# Mycobacterium tuberculosis mce1A, Mce-family protein Mce1A

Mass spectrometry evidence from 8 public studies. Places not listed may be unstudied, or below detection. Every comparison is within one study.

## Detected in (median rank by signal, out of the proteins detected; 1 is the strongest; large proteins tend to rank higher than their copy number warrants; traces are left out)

- cultured cells; #710 of 2200 (8 studies, middle half 450 to 910)

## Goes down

- cell lysate of Mycobacterium tuberculosis clinical isolate S169 cultures | acid stress pH 4.5 vs pH 6.5 | 1.7× (n=3)
- cell pellets of Mycobacterium tuberculosis cultures | streptomycin and telaprevir vs streptomycin alone | 1.6× (n=3)